**C38C10.2 (Uncharacterized transporter slc-17.2) in Caenorhabditis elegans**

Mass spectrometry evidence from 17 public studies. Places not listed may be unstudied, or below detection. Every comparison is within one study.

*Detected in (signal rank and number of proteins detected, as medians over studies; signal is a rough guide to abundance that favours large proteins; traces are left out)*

- whole animal  #1700 of 5500 (2 studies, 1500 to 1900)
- gravid adult  #1500 of 3400 (1 study)
- whole body  #2200 of 5200 (6 studies, 950 to 2900)
- L4 larva  #2400 of 6000 (1 study)
- gonad  #1700 of 2500 (1 study)
- whole organism  #2200 of 4500 (3 studies, 1600 to 2300)
- young adult  #3700 of 5400 (1 study)

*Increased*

- mobility class C vs mobility class B [single whole aged Caenorhabditis elegans worms]: 1.9-fold (n=10)

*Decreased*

- added Sip1 vs no added chaperone [insoluble fraction of lysate from non-synchronized hsp-17 deletion Caenorhabditis elegans heated at 37 °C]: 1.8-fold (n=4)
- rpn-6 RNAi vs empty vector RNAi [whole day 5 adult Caenorhabditis elegans worms]: quantified only in Vector RNAi (n=3)

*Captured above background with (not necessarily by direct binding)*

- SUTU-7::TurboID pull-down in maco-1 mutant vs SEC-61.B TurboID control [streptavidin pull-downs of biotinylated proteins from whole L4/young adult Caenorhabditis elegans MP3 strain]: 2.4-fold (n=3)

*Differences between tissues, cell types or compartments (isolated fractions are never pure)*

- gonad vs intestine, tissue pooled from five worms [Caenorhabditis elegans]: 2.8-fold higher (n=4)